**Hydrophobic compounds in freeze-dried raw iceberg lettuce (Lactuca sativa)**

Iceberg lettuce leaves bought at grocery stores were rinsed, chopped, freeze-dried and ground. The powder was analysed by reverse-phase liquid chromatography–mass spectrometry in positive mode, aimed at hydrophobic compounds including pigments and membrane lipids.

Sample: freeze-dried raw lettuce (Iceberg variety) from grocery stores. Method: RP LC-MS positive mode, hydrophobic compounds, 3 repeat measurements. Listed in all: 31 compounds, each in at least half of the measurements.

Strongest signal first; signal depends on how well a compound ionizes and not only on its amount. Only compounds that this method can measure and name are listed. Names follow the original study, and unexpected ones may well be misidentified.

  Pheophytin a
  MGDG 18:3_18:3 (tentative)
  DGDG 16:0/18:2 (tentative)
  DGDG 18:3_18:3
  Carotene diol
  PG 16:0_18:2
  PA 18:2_18:2 (tentative)
  PA 18:2_18:3 (tentative)
  DGDG 18:2_18:2 (tentative)
  DGDG 16:0/18:3
  MGDG 18:2/18:3 (tentative)
  beta-Sitosterol
  MGDG 16:0_18:2 (tentative)
  MGDG 18:2_18:2 (tentative)
  PA 16:0_18:2 (tentative)
  DGDG 18:2/18:3 (tentative)
  PA 16:0_18:3 (tentative)
  Stigmasterol
  PA 18:3_18:3 (tentative)
  gamma-Tocopherol or beta-Tocopherol
  MGDG 16:0_18:3 (tentative)
  Campesterol
  Dehydrophytosphingosine (tentative)
  PA 18:1_18:2 (tentative)
  Stigmastadienone
  PG 16:0_18:1
  Cer 18:0;O3/16:0
  PG 18:0_18:2 (tentative) | found in 2 of 3
  Heme
  LPA 18:3 (tentative) | found in 2 of 3
  LPA 16:0 | found in 2 of 3

Pheophytin a, the magnesium-free form of chlorophyll a that forms readily during drying and extraction, tops the list. The thylakoid galactolipids MGDG and DGDG, especially species with two linolenic (18:3) chains, follow, as expected for leaf tissue. The three replicates are technical repeats of the same ground material, so they do not capture variation between heads of lettuce.